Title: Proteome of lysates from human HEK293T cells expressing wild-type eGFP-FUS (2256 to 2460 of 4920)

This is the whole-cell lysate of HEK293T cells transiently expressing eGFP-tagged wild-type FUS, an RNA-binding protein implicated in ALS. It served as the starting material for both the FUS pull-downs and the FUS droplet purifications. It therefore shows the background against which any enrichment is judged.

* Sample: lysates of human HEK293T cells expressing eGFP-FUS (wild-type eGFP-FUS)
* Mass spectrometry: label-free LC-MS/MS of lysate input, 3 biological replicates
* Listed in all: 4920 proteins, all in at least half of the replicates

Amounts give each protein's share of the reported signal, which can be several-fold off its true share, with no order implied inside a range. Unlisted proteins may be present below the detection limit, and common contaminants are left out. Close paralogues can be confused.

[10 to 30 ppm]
gene,accession
ABHD11,Q8NFV4
ACADVL,P49748
ACTR1B,P42025
ADPGK,Q9BRR6
AFG2A,Q8NB90
AKT1S1,Q96B36
ANLN,Q9NQW6
ASF1A,Q9Y294
ASF1B,Q9NVP2
ATP5ME,P56385
ATP5MF,P56134
ATXN2,Q99700
BCAS2,O75934
BDH2,Q9BUT1
BRCC3,P46736
CALD1,Q05682
CAMSAP2,Q08AD1
CBFB,Q13951
CBL,P22681
CBR3,O75828
CD47,Q08722
CDC34,P49427
CEP135,Q66GS9
CFAP20,Q9Y6A4
CKS1B,P61024
CLTA,P09496
CLTB,P09497
COG3,Q96JB2
COG5,Q9UP83
COMMD2,Q86X83
COMMD4,Q9H0A8
COQ9,O75208
CPVL,Q9H3G5
CRABP2,P29373
CROCC,Q5TZA2
CSTF3,Q12996
CTDP1,Q9Y5B0
CUL7,Q14999
CUTC,Q9NTM9
CYC1,P08574
DCAF8,Q5TAQ9
DHX16,O60231
DIDO1,Q9BTC0
DNAJC3,Q13217
DOCK4,Q8N1I0
DR1,Q01658
DRAP1,Q14919
DUS3L,Q96G46
ELAVL1,Q15717
ELP2,Q6IA86
ENO2,P09104
ENPP1,P22413
ENY2,Q9NPA8
EXOSC2,Q13868
EXOSC6,Q5RKV6
FKBP8,Q14318
FLAD1,Q8NFF5
FMR1,Q06787
FNTA,P49354
FTSJ3,Q8IY81
FXR1,P51114
GABPA,Q06546
GET4,Q7L5D6
GFM2,Q969S9
GGA2,Q9UJY4
GID8,Q9NWU2
GLTP,Q9NZD2
GNAS,P63092
GOLGA1,Q92805
GOLPH3,Q9H4A6
GPX1,P07203
GYG2,O15488
HAGH,Q16775
HECTD3,Q5T447
HELLS,Q9NRZ9
HEXIM1,O94992
HNRNPH3,P31942
HNRNPUL2,Q1KMD3
ILK,Q13418
IRF2BP1,Q8IU81
ITSN1,Q15811
JPT2,Q9H910
LBR,Q14739
LGALSL,Q3ZCW2
LLGL1,Q15334
LONP2,Q86WA8
LTV1,Q96GA3
LUC7L3,O95232
LYRM7,Q5U5X0
MAD1L1,Q9Y6D9
MAP1LC3B/MAP1LC3B2/MAP1LC3A,Q9GZQ8
MAP3K4,Q9Y6R4
METAP1,P53582
METTL13,Q8N6R0
METTL3,Q86U44
MID1,O15344
MINPP1,Q9UNW1
MOB3A,Q96BX8
MRPL13,Q9BYD1
MRPL15,Q9P015
MRPL17,Q9NRX2
MRPL3,P09001
MRPL44,Q9H9J2
MRPL45,Q9BRJ2
MRPS23,Q9Y3D9
MRPS31,Q92665
MRPS7,Q9Y2R9
MSTO1,Q9BUK6
MTDH,Q86UE4
MVD,P53602
MYO1E,Q12965
NADK2,Q4G0N4
NARS2,Q96I59
NCAPH2,Q6IBW4
NDC80,O14777
NDRG1,Q92597
NDUFS2,O75306
NFKB2,Q00653
NFU1,Q9UMS0
NGLY1,Q96IV0
NOP14,P78316
NRAS,P01111
NT5C,Q8TCD5
NT5C2,P49902
NT5DC3,Q86UY8
NUDT15,Q9NV35
NUP85,Q9BW27
NXN,Q6DKJ4
OSTC,Q9NRP0
OVCA2,Q8WZ82
P4HA2,O15460
PDE4D,Q08499
PDE4DIP,Q5VU43
PFDN4,Q9NQP4
PGM2L1,Q6PCE3
PHF6,Q8IWS0
PI4KB,Q9UBF8
PIR,O00625
PITPNA,Q00169
PPIP5K2,O43314
PRMT3,O60678
PRPF31,Q8WWY3
PRPF4,O43172
PSMD9,O00233
PSMG2,Q969U7
PURA,Q00577
QPRT,Q15274
QRSL1,Q9H0R6
RAB4A,P20338
RABEP1,Q15276
RABGGTA,Q92696
RAD23A,P54725
RAD54L2,Q9Y4B4
RB1CC1,Q8TDY2
RIMOC1,A6NDU8
RPUSD2,Q8IZ73
S100A13,Q99584
SCD,O00767
SCO1,O75880
SCRN3,Q0VDG4
SDAD1,Q9NVU7
SDHB,P21912
SEC63,Q9UGP8
SELENBP1,Q13228
SF3B5,Q9BWJ5
SHMT1,P34896
SHPK,Q9UHJ6
SHTN1,A0MZ66
SLC12A2,P55011
SLC39A14,Q15043
SMCHD1,A6NHR9
SNRNP40,Q96DI7
SNX15,Q9NRS6
SPDL1,Q96EA4
SPEN,Q96T58
SRPRA,P08240
SRSF7,Q16629
STAMBP,O95630
STRIP1,Q5VSL9
STX5,Q13190
STXBP3,O00186
SUMO1,P63165
SZT2,Q5T011
TAB1,Q15750
TAOK2,Q9UL54
TATDN1,Q6P1N9
TICAM2/TMED7,Q86XR7
TLE4,Q04727
TMF1,P82094
TMPO,P42166
TPM4,P67936
TRAFD1,O14545
TRAM1,Q15629
TRAPPC12,Q8WVT3
TSPAN6,O43657
TUBB2A,Q13885
TXNRD2,Q9NNW7
UACA,Q9BZF9
USP39,Q53GS9
VPS18,Q9P253
VPS28,Q9UK41
VPS45,Q9NRW7
VPS53,Q5VIR6
WDR5,P61964
YTHDF3,Q7Z739